## GAL83 – SNF1 protein kinase subunit beta-3 in Saccharomyces cerevisiae

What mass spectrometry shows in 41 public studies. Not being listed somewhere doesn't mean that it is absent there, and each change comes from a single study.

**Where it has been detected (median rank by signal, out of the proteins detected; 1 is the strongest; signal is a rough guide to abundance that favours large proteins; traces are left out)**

cultured cells | rank 1800 of 3600 (38 studies, middle half 1600 to 2300)

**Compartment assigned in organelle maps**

cytosol | yeast cells

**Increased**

tunicamycin (4 h) vs untreated [wild-type Saccharomyces cerevisiae cells grown in SCD medium]: 1.6× (n=4)
tunicamycin (4 h) vs untreated, in rpn4 deletion cells [wild-type Saccharomyces cerevisiae cells grown in SCD medium]: 1.8× (n=4)
8 mM DTT (2 h) vs untreated [whole-cell homogenate of Saccharomyces cerevisiae (strain SSY122) cells grown in SCD medium]: 3× (n=3)

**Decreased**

oleate vs glucose as carbon source [whole cells of Saccharomyces cerevisiae strain BY4741]: 2.1× (n=4)

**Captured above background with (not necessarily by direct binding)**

GFP-Sgt1 pull-down vs GFP alone, at 30 °C [anti-GFP pull-downs from Saccharomyces cerevisiae cells expressing GFP or GFP-Sgt1]: 2.3× (n=4)
GFP-Sgt1 pull-down vs GFP alone, after heat shock at 42 °C for 30 min [anti-GFP pull-downs from Saccharomyces cerevisiae cells expressing GFP or GFP-Sgt1]: 2.1× (n=4)

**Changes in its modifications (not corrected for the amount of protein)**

S12 phosphorylation (Q04739): nitrogen starvation vs exponential growth, wild type [Saccharomyces cerevisiae wild-type cells grown in synthetic dextrose complete medium]: 4.9× lower (n=6)
S180 phosphorylation (Q04739): rapamycin for 1 h vs untreated, in npr1 deletion cells [Saccharomyces cerevisiae cells grown in synthetic dextrose complete medium]: 2× lower (n=3)
S279 phosphorylation (Q04739): 8 days of starvation vs exponential growth, both untreated [Saccharomyces cerevisiae cells grown in SD medium]: quantified only in day 8 untreated (n=3)
T23 phosphorylation (Q04739): nitrogen starvation vs exponential growth, wild type [Saccharomyces cerevisiae wild-type cells grown in synthetic dextrose complete medium]: 1.6× lower (n=6)
T24 phosphorylation (Q04739): nitrogen starvation vs exponential growth, wild type [Saccharomyces cerevisiae wild-type cells grown in synthetic dextrose complete medium]: 1.6× lower (n=6)